== tufB Elongation factor Tu-B, Pseudomonas putida [Q88QN7] ==

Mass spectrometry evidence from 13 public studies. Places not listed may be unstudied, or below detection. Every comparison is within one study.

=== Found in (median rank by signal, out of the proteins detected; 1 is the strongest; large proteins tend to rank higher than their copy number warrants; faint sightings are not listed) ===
  cultured cells [rank 1 of 2000 (13 studies, middle half 1 to 2)]

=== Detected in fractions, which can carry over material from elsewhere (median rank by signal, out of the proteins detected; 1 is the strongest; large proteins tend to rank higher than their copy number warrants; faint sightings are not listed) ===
  cultured cells, culture medium [rank 71 of 470 (1 study)]

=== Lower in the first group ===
  Pseudomonas putida KT2440 wild-type strain cultures; acetate vs glucose as carbon source: 1.6× (n=3)